# EZH2 inhibition versus vehicle in human OCI-Ly8 lymphoma cells

OCI-Ly8 germinal-center B-cell-like lymphoma cells were treated with an EZH2 inhibitor or with DMSO, and whole-cell proteomes were compared. EZH2 is the catalytic subunit of Polycomb repressive complex 2 (PRC2), which silences genes by trimethylating histone H3 lysine 27. Germinal-center B cells and the lymphomas derived from them depend on this repression.

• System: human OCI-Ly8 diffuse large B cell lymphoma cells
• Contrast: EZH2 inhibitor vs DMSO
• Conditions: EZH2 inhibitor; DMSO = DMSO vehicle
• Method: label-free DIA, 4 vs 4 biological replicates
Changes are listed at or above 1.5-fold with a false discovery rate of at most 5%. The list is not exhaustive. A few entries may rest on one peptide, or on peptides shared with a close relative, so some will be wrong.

Of 7617 proteins compared, 235 were higher and 36 lower in “EZH2 inhibitor” than in “DMSO”.

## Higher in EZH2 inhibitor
• H1-10 Histone H1.10 [Q92522]; 14-fold
• IFIT1 Antiviral innate immune response effector IFIT1 [P09914]; 6.6-fold
• PDS5B Sister chromatid cohesion protein PDS5 homolog B [Q9NTI5]; 5.6-fold
• LGR4 Leucine-rich repeat-containing G-protein coupled receptor 4 [Q9BXB1]; 4.8-fold
• HIP1 Huntingtin-interacting protein 1 [O00291]; 4.6-fold
• MX1 Interferon-induced GTP-binding protein Mx1 [P20591]; 4.2-fold
• PACSIN3 Protein kinase C and casein kinase substrate in neurons protein 3 [Q9UKS6]; 4.2-fold
• ALDH2 Aldehyde dehydrogenase, mitochondrial [P05091]; 3.9-fold
• F13A1 Coagulation factor XIII A chain [P00488]; 3.7-fold
• IFI44L Interferon-induced protein 44-like [Q53G44]; 3.5-fold
• BLVRA Biliverdin reductase A [P53004]; 3.5-fold
• PNOC Prepronociceptin [Q13519]; 3.4-fold
• MDK Midkine [P21741]; 3.4-fold
• ENAH Protein enabled homolog [Q8N8S7]; 3.3-fold
• KIAA1549 UPF0606 protein KIAA1549 [Q9HCM3]; 3.3-fold
• HSPB1 Heat shock protein beta-1 [P04792]; 3.2-fold
• LRP10 Low-density lipoprotein receptor-related protein 10 [Q7Z4F1]; 3-fold
• CYP26A1 Cytochrome P450 26A1 [O43174]; 2.9-fold
• ZMIZ1 Zinc finger MIZ domain-containing protein 1 [Q9ULJ6]; 2.9-fold
• TIMP1 Metalloproteinase inhibitor 1 [P01033]; 2.9-fold
• SYTL1 Synaptotagmin-like protein 1 [Q8IYJ3]; 2.7-fold
• IGF1R Insulin-like growth factor 1 receptor [P08069]; 2.7-fold
• IL21R Interleukin-21 receptor [Q9HBE5]; 2.7-fold
• B4GALT5 Beta-1,4-galactosyltransferase 5 [O43286]; 2.7-fold
• ACY1 Aminoacylase-1 [Q03154]; 2.5-fold
• MET Hepatocyte growth factor receptor [P08581]; 2.5-fold
• FHL3 Four and a half LIM domains protein 3 [Q13643]; 2.5-fold
• PODXL Podocalyxin [O00592]; 2.5-fold
• APLP2 Amyloid beta precursor like protein 2 [Q06481]; 2.4-fold
• APBB2 Amyloid beta precursor protein binding family B member 2 [Q92870]; 2.4-fold
• ARF1 ADP-ribosylation factor 1 [P84077]; 2.4-fold
• CLSTN1 Calsyntenin-1 [O94985]; 2.4-fold
• PFN2 Profilin-2 [P35080]; 2.4-fold
• CD151 CD151 antigen [P48509]; 2.4-fold
• PLSCR1 Phospholipid scramblase 1 [O15162]; 2.3-fold
• CORO2A Coronin-2A [Q92828]; 2.3-fold
• FMNL2 Formin-like protein 2 [Q96PY5]; 2.2-fold
• NEO1 Neogenin [Q92859]; 2.2-fold
• TMEM171 Transmembrane protein 171 [Q8WVE6]; 2.2-fold
• IL4R Interleukin-4 receptor subunit alpha [P24394]; 2.2-fold
• PCDH9 Protocadherin-9 [Q9HC56]; 2.2-fold
• GJC1 Gap junction gamma-1 protein [P36383]; 2.2-fold
• LRSAM1 E3 ubiquitin-protein ligase LRSAM1 [Q6UWE0]; 2.2-fold
• GPM6A Neuronal membrane glycoprotein M6-a [P51674]; 2.2-fold
• IFI44 Interferon-induced protein 44 [Q8TCB0]; 2.2-fold
• TMEM135 Transmembrane protein 135 [Q86UB9]; 2.2-fold
• TMEM100 Transmembrane protein 100 [Q9NV29]; 2.2-fold
• DMWD Dystrophia myotonica WD repeat-containing protein [Q09019]; 2.1-fold
• CPD Carboxypeptidase D [O75976]; 2.1-fold
• ITGA2 Integrin alpha-2 [P17301]; 2.1-fold
• TSPAN4 Tetraspanin-4 [O14817]; 2.1-fold
• SGCE Epsilon-sarcoglycan [O43556]; 2.1-fold
• PXN Paxillin [P49023]; 2.1-fold
• ITM2C Integral membrane protein 2C [Q9NQX7]; 2.1-fold
• HLA-DQB1 HLA class II histocompatibility antigen, DQ beta 1 chain [P01920]; 2.1-fold
• ADAM22 Disintegrin and metalloproteinase domain-containing protein 22 [Q9P0K1]; 2.1-fold
• ASPH Aspartyl/asparaginyl beta-hydroxylase [Q12797]; 2.1-fold
• FAM120C Constitutive coactivator of PPAR-gamma-like protein 2 [Q9NX05]; 2.1-fold
• GPT2 Alanine aminotransferase 2 [Q8TD30]; 2.1-fold
• MFNG Beta-1,3-N-acetylglucosaminyltransferase manic fringe [O00587]; 2-fold
• MFGE8 Lactadherin [Q08431]; 2-fold
• NDFIP2 NEDD4 family-interacting protein 2 [Q9NV92]; 2-fold
• LHPP Phospholysine phosphohistidine inorganic pyrophosphate phosphatase [Q9H008]; 2-fold
• ENDOD1 Endonuclease domain-containing 1 protein [O94919]; 2-fold
• RPL22L1 Ribosomal protein eL22-like [Q6P5R6]; 2-fold
• GOLM1 Golgi membrane protein 1 [Q8NBJ4]; 2-fold
• DPYSL2 Dihydropyrimidinase-related protein 2 [Q16555]; 2-fold
• AP1S3 AP-1 complex subunit sigma-3 [Q96PC3]; 2-fold
• TNFRSF1A Tumor necrosis factor receptor superfamily member 1A [P19438]; 2-fold
• CTH Cystathionine gamma-lyase [P32929]; 2-fold
• TMEM128 Transmembrane protein 128 [Q5BJH2]; 2-fold
• NOTCH2 Neurogenic locus notch homolog protein 2 [Q04721]; 2-fold
• STXBP1 Syntaxin-binding protein 1 [P61764]; 2-fold
• SRBD1 S1 RNA-binding domain-containing protein 1 [Q8N5C6]; 2-fold
• MGST3 Glutathione S-transferase 3, mitochondrial [O14880]; 2-fold
• PI4KA Phosphatidylinositol 4-kinase alpha [P42356]; 2-fold
• SORT1 Sortilin [Q99523]; 1.9-fold
• DIPK1B Divergent protein kinase domain 1B [Q5VUD6]; 1.9-fold
• TMEM248 Transmembrane protein 248 [Q9NWD8]; 1.9-fold
• SERPINF1 Pigment epithelium-derived factor [P36955]; 1.9-fold
• IRF4 Interferon regulatory factor 4 [Q15306]; 1.9-fold
• SFT2D3 Vesicle transport protein SFT2C [Q587I9]; 1.9-fold
• ATP8A1 Phospholipid-transporting ATPase IA [Q9Y2Q0]; 1.9-fold
• ABHD14A Protein ABHD14A [Q9BUJ0]; 1.9-fold
• CHST14 Carbohydrate sulfotransferase 14 [Q8NCH0]; 1.9-fold
• SEC14L2 SEC14-like protein 2 [O76054]; 1.9-fold
• PTPRCAP Protein tyrosine phosphatase receptor type C-associated protein [Q14761]; 1.9-fold
• CD83 CD83 antigen [Q01151]; 1.9-fold
• GBP4 Guanylate-binding protein 4 [Q96PP9]; 1.9-fold
• SFN 14-3-3 protein sigma [P31947]; 1.9-fold
• SUMF1 Formylglycine-generating enzyme [Q8NBK3]; 1.8-fold
• PHYH Phytanoyl-CoA dioxygenase, peroxisomal [O14832]; 1.8-fold
• GAA Lysosomal alpha-glucosidase [P10253]; 1.8-fold
• SH3TC1 SH3 domain and tetratricopeptide repeat-containing protein 1 [Q8TE82]; 1.8-fold
• IRF7 Interferon regulatory factor 7 [Q92985]; 1.8-fold
• ADA Adenosine deaminase [P00813]; 1.8-fold
• STEAP3 Metalloreductase STEAP3 [Q658P3]; 1.8-fold
• SRGN Serglycin [P10124]; 1.8-fold
• P0DOX2 Immunoglobulin alpha-2 heavy chain; 1.8-fold
• DGCR2 Integral membrane protein DGCR2/IDD [P98153]; 1.8-fold
• IFNGR1 Interferon gamma receptor 1 [P15260]; 1.8-fold
• NIBAN1 Protein Niban 1 [Q9BZQ8]; 1.8-fold
• FAM234B Protein FAM234B [A2RU67]; 1.8-fold
• ABAT 4-aminobutyrate aminotransferase, mitochondrial [P80404]; 1.8-fold
• FAS Tumor necrosis factor receptor superfamily member 6 [P25445]; 1.8-fold
• SIL1 Nucleotide exchange factor SIL1 [Q9H173]; 1.8-fold
• IQGAP3 Ras GTPase-activating-like protein IQGAP3 [Q86VI3]; 1.8-fold
• CMBL Carboxymethylenebutenolidase homolog [Q96DG6]; 1.8-fold
• GLT8D1 Glycosyltransferase 8 domain-containing protein 1 [Q68CQ7]; 1.8-fold
• NEIL1 Endonuclease 8-like 1 [Q96FI4]; 1.8-fold
• IL13RA1 Interleukin-13 receptor subunit alpha-1 [P78552]; 1.8-fold
• SH2D4A SH2 domain-containing protein 4A [Q9H788]; 1.8-fold
• ABHD13 Protein ABHD13 [Q7L211]; 1.8-fold
• B3GNT7 UDP-GlcNAc:betaGal beta-1,3-N-acetylglucosaminyltransferase 7 [Q8NFL0]; 1.8-fold
• PROSER2 Proline and serine-rich protein 2 [Q86WR7]; 1.8-fold
• LRRC32 Transforming growth factor beta activator LRRC32 [Q14392]; 1.8-fold
• RAB33A Ras-related protein Rab-33A [Q14088]; 1.8-fold
• IRAG2 Inositol 1,4,5-triphosphate receptor associated 2 [Q12912]; 1.8-fold
• PLTP Phospholipid transfer protein [P55058]; 1.8-fold
• Q6ZSR9 Uncharacterized protein FLJ45252; 1.7-fold
• RAB27A Ras-related protein Rab-27A [P51159]; 1.7-fold
• HDAC5 Histone deacetylase 5 [Q9UQL6]; 1.7-fold
• FABP6 Gastrotropin [P51161]; 1.7-fold
• NEDD4 E3 ubiquitin-protein ligase NEDD4 [P46934]; 1.7-fold
• CSRP2 Cysteine and glycine-rich protein 2 [Q16527]; 1.7-fold
• ABCA1 Phospholipid-transporting ATPase ABCA1 [O95477]; 1.7-fold
• ENG Endoglin [P17813]; 1.7-fold
• CA2 Carbonic anhydrase 2 [P00918]; 1.7-fold
• AGPAT2 1-acyl-sn-glycerol-3-phosphate acyltransferase beta [O15120]; 1.7-fold
• KCNN4 Intermediate conductance calcium-activated potassium channel protein 4 [O15554]; 1.7-fold
• MACROD1 ADP-ribose glycohydrolase MACROD1 [Q9BQ69]; 1.7-fold
• SORL1 Sortilin-related receptor [Q92673]; 1.7-fold
• CTNND1 Catenin delta-1 [O60716]; 1.7-fold
• ALDH1L1 Cytosolic 10-formyltetrahydrofolate dehydrogenase [O75891]; 1.7-fold
• ALDH1L2 Mitochondrial 10-formyltetrahydrofolate dehydrogenase [Q3SY69]; 1.7-fold
• STAT5A/STAT5B Signal transducer and activator of transcription 5A [P42229]; 1.7-fold
• RNF141 RING finger protein 141 [Q8WVD5]; 1.7-fold
• SMURF2 E3 ubiquitin-protein ligase SMURF2 [Q9HAU4]; 1.7-fold
• EXD2 Exonuclease 3'-5' domain-containing protein 2 [Q9NVH0]; 1.7-fold
• FAM241A Uncharacterized protein FAM241A [Q8N8J7]; 1.7-fold
• SEPTIN8 Septin-8 [Q92599]; 1.7-fold
• ACVR1B Activin receptor type-1B [P36896]; 1.7-fold
• PSAP Prosaposin [P07602]; 1.7-fold
• GPC2 Glypican-2 [Q8N158]; 1.7-fold
• SLC16A3 Monocarboxylate transporter 4 [O15427]; 1.7-fold
• WDFY1 WD repeat and FYVE domain-containing protein 1 [Q8IWB7]; 1.6-fold
• HSPA13 Heat shock 70 kDa protein 13 [P48723]; 1.6-fold
• MMADHC Cobalamin trafficking protein CblD [Q9H3L0]; 1.6-fold
• MARCHF3 E3 ubiquitin-protein ligase MARCHF3 [Q86UD3]; 1.6-fold
• TMEM35B Transmembrane protein 35B [Q8NCS4]; 1.6-fold
• OLFML2A Olfactomedin-like protein 2A [Q68BL7]; 1.6-fold
• BMP3 Bone morphogenetic protein 3 [P12645]; 1.6-fold
• ITGA3 Integrin alpha-3 [P26006]; 1.6-fold
• PYCR1 Pyrroline-5-carboxylate reductase 1, mitochondrial [P32322]; 1.6-fold
• ALDH3A2 Aldehyde dehydrogenase family 3 member A2 [P51648]; 1.6-fold
• SPIRE1 Protein spire homolog 1 [Q08AE8]; 1.6-fold
• IBTK Inhibitor of Bruton tyrosine kinase [Q9P2D0]; 1.6-fold
• LDB3 LIM domain-binding protein 3 [O75112]; 1.6-fold
• UXS1 UDP-glucuronic acid decarboxylase 1 [Q8NBZ7]; 1.6-fold
• TGOLN2 Trans-Golgi network integral membrane protein 2 [O43493]; 1.6-fold
• EPHX1 Epoxide hydrolase 1 [P07099]; 1.6-fold
• LRRC8D Volume-regulated anion channel subunit LRRC8D [Q7L1W4]; 1.6-fold
• CD74 HLA class II histocompatibility antigen gamma chain [P04233]; 1.6-fold
• FBXL17 F-box/LRR-repeat protein 17 [Q9UF56]; 1.6-fold
• GALNT12 Polypeptide N-acetylgalactosaminyltransferase 12 [Q8IXK2]; 1.6-fold
• PCDHGC3 Protocadherin gamma-C3 [Q9UN70]; 1.6-fold
• ARRB1 Beta-arrestin-1 [P49407]; 1.6-fold
• COCH Cochlin [O43405]; 1.6-fold
• DCBLD1 Discoidin, CUB and LCCL domain-containing protein 1 [Q8N8Z6]; 1.6-fold
• DMD Dystrophin [P11532]; 1.6-fold
• NDFIP1 NEDD4 family-interacting protein 1 [Q9BT67]; 1.6-fold
• IRF9 Interferon regulatory factor 9 [Q00978]; 1.6-fold
• CD82 CD82 antigen [P27701]; 1.6-fold
• PRKCB Protein kinase C beta type [P05771]; 1.6-fold
• ITM2B Integral membrane protein 2B [Q9Y287]; 1.6-fold
• BMI1/PCGF2 Polycomb complex protein BMI-1 [P35226]; 1.6-fold
• WWC3 Protein WWC3 [Q9ULE0]; 1.6-fold
• RRAS Ras-related protein R-Ras [P10301]; 1.6-fold
• SNTB1 Beta-1-syntrophin [Q13884]; 1.6-fold
• B3GNT2 N-acetyllactosaminide beta-1,3-N-acetylglucosaminyltransferase 2 [Q9NY97]; 1.6-fold
• CPNE2 Copine-2 [Q96FN4]; 1.6-fold
• PCK2 Phosphoenolpyruvate carboxykinase [GTP], mitochondrial [Q16822]; 1.6-fold
• ARL13B ADP-ribosylation factor-like protein 13B [Q3SXY8]; 1.6-fold
• BRD3 Bromodomain-containing protein 3 [Q15059]; 1.6-fold
• FCRLA Fc receptor-like A [Q7L513]; 1.6-fold
• TMEM59 Transmembrane protein 59 [Q9BXS4]; 1.6-fold
• CEP44 Centrosomal protein of 44 kDa [Q9C0F1]; 1.6-fold
• UGCG Ceramide glucosyltransferase [Q16739]; 1.6-fold
• H1-4 Histone H1.4 [P10412]; 1.6-fold
• MPP1 55 kDa erythrocyte membrane protein [Q00013]; 1.6-fold
• ADGRE5/ADGRE2 Adhesion G protein-coupled receptor E5 [P48960]; 1.6-fold
• PRELID1 PRELI domain-containing protein 1, mitochondrial [Q9Y255]; 1.6-fold
• CEBPB CCAAT/enhancer-binding protein beta [P17676]; 1.6-fold
• RNF144B E3 ubiquitin-protein ligase RNF144B [Q7Z419]; 1.6-fold
• LRRC20 Leucine-rich repeat-containing protein 20 [Q8TCA0]; 1.6-fold
• SPINT2 Kunitz-type protease inhibitor 2 [O43291]; 1.6-fold
• ERICH5 Glutamate-rich protein 5 [Q6P6B1]; 1.6-fold
• CENPV Centromere protein V [Q7Z7K6]; 1.6-fold
• TNFRSF8 Tumor necrosis factor receptor superfamily member 8 [P28908]; 1.6-fold
• CDK6 Cyclin-dependent kinase 6 [Q00534]; 1.6-fold
• SSBP2/SSBP3/SSBP4 Single-stranded DNA-binding protein 2 [P81877]; 1.6-fold
• ITGB2 Integrin beta-2 [P05107]; 1.6-fold
• TMEM237 Transmembrane protein 237 [Q96Q45]; 1.6-fold
• PGGHG Protein-glucosylgalactosylhydroxylysine glucosidase [Q32M88]; 1.6-fold
• E2F7 Transcription factor E2F7 [Q96AV8]; 1.6-fold
• SLC19A2 Thiamine transporter 1 [O60779]; 1.5-fold
• RAVER2 Ribonucleoprotein PTB-binding 2 [Q9HCJ3]; 1.5-fold
• LAPTM4A Lysosomal-associated transmembrane protein 4A [Q15012]; 1.5-fold
• SAYSD1 SAYSvFN domain-containing protein 1 [Q9NPB0]; 1.5-fold
• RCN1 Reticulocalbin-1 [Q15293]; 1.5-fold
• NBR1 Next to BRCA1 gene 1 protein [Q14596]; 1.5-fold
• VAV3 Guanine nucleotide exchange factor VAV3 [Q9UKW4]; 1.5-fold
• HRK Activator of apoptosis harakiri [O00198]; 1.5-fold
• GUSB Beta-glucuronidase [P08236]; 1.5-fold
• SEC11C Signal peptidase complex catalytic subunit SEC11C [Q9BY50]; 1.5-fold
• LLGL1 Lethal(2) giant larvae protein homolog 1 [Q15334]; 1.5-fold
• SIX4 Homeobox protein SIX4 [Q9UIU6]; 1.5-fold
• SERPINH1 Serpin H1 [P50454]; 1.5-fold
• TMEM185B/TMEM185A Transmembrane protein 185B [Q9H7F4]; 1.5-fold
• DNAJC1 DnaJ homolog subfamily C member 1 [Q96KC8]; 1.5-fold
• ASRGL1 Isoaspartyl peptidase/L-asparaginase [Q7L266]; 1.5-fold
• NCOA4 Nuclear receptor coactivator 4 [Q13772]; 1.5-fold
• SLC38A2 Sodium-coupled neutral amino acid symporter 2 [Q96QD8]; 1.5-fold
• C1orf198 Uncharacterized protein C1orf198 [Q9H425]; 1.5-fold
• DIAPH3 Protein diaphanous homolog 3 [Q9NSV4]; 1.5-fold
• TAX1BP1 Tax1-binding protein 1 [Q86VP1]; 1.5-fold
• DGKH Diacylglycerol kinase eta [Q86XP1]; 1.5-fold
• CCDC97 Coiled-coil domain-containing protein 97 [Q96F63]; 1.5-fold
• PRXL2A Peroxiredoxin-like 2A [Q9BRX8]; 1.5-fold
• KIF1B/KIF1C/KIF1A Kinesin-like protein KIF1B [O60333]; 1.5-fold
• HLA-B HLA class I histocompatibility antigen, B alpha chain [P01889]; 1.5-fold

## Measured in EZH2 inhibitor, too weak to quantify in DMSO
• BHLHA15 Class A basic helix-loop-helix protein 15 [Q7RTS1]; 4/4 replicates
• CHST11 Carbohydrate sulfotransferase 11 [Q9NPF2]; 4/4 replicates
• EPSTI1 Epithelial-stromal interaction protein 1 [Q96J88]; 4/4 replicates
• GPC4 Glypican-4 [O75487]; 4/4 replicates

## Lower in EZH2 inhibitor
• FAM193A Protein FAM193A [P78312]; 3.2-fold
• ENDOG Endonuclease G, mitochondrial [Q14249]; 3-fold
• ITGB7 Integrin beta-7 [P26010]; 2.9-fold
• PUSL1 tRNA pseudouridine synthase-like 1 [Q8N0Z8]; 2.2-fold
• ISG20 Interferon-stimulated gene 20 kDa protein [Q96AZ6]; 2.2-fold
• FAM98C Protein FAM98C [Q17RN3]; 2.1-fold
• IPPK Inositol-pentakisphosphate 2-kinase [Q9H8X2]; 2.1-fold
• SP140 Nuclear body protein SP140 [Q13342]; 2-fold
• PECAM1 Platelet endothelial cell adhesion molecule [P16284]; 1.9-fold
• BCL2L12 Bcl-2-like protein 12 [Q9HB09]; 1.9-fold
• HLA-DOB HLA class II histocompatibility antigen, DO beta chain [P13765]; 1.9-fold
• ICAM2 Intercellular adhesion molecule 2 [P13598]; 1.8-fold
• NCF2 Neutrophil cytosol factor 2 [P19878]; 1.8-fold
• CPT1A Carnitine O-palmitoyltransferase 1, liver isoform [P50416]; 1.7-fold
• PTPN6 Tyrosine-protein phosphatase non-receptor type 6 [P29350]; 1.7-fold
• PFDN6 Prefoldin subunit 6 [O15212]; 1.7-fold
• CYREN Cell cycle regulator of non-homologous end joining [Q9BWK5]; 1.7-fold
• PPTC7 Protein phosphatase PTC7 homolog [Q8NI37]; 1.7-fold
• CYBB NADPH oxidase 2 [P04839]; 1.7-fold
• PPIG Peptidyl-prolyl cis-trans isomerase G [Q13427]; 1.7-fold
• MBNL3 Muscleblind-like protein 3 [Q9NUK0]; 1.7-fold
• ABI3 ABI gene family member 3 [Q9P2A4]; 1.7-fold
• CLEC2B C-type lectin domain family 2 member B [Q92478]; 1.7-fold
• FAM3C Protein FAM3C [Q92520]; 1.6-fold
• HLA-DOA HLA class II histocompatibility antigen, DO alpha chain [P06340]; 1.6-fold
• TDG G/T mismatch-specific thymine DNA glycosylase [Q13569]; 1.6-fold
• SLC25A19 Mitochondrial thiamine pyrophosphate carrier [Q9HC21]; 1.6-fold
• GRAP/GRAPL GRB2-related adapter protein [Q13588]; 1.6-fold
• FCGR2B Low affinity immunoglobulin gamma Fc region receptor II-b [P31994]; 1.6-fold
• LIPT1 Lipoyl amidotransferase LIPT1, mitochondrial [Q9Y234]; 1.6-fold
• GGT1 Glutathione hydrolase 1 proenzyme [P19440]; 1.6-fold
• LGALS1 Galectin-1 [P09382]; 1.6-fold
• SH2B2 SH2B adapter protein 2 [O14492]; 1.5-fold
• ZBTB48 Zinc finger and BTB domain-containing protein 48 [P10074]; 1.5-fold
• COX7A2L Cytochrome c oxidase subunit 7A2-like, mitochondrial [O14548]; 1.5-fold
• BAK1 Bcl-2 homologous antagonist/killer [Q16611]; 1.5-fold

Interferon-stimulated proteins rise, including IFIT1, MX1 and IFI44L. So do several proteins unusual for B cells, such as MET, IGF1R, LGR4 and PODXL, which fits the release of Polycomb-silenced genes. Proteins that fall include immune-cell signalling and antigen-presentation proteins such as HLA-DOA, HLA-DOB, FCGR2B, PTPN6 and CYBB.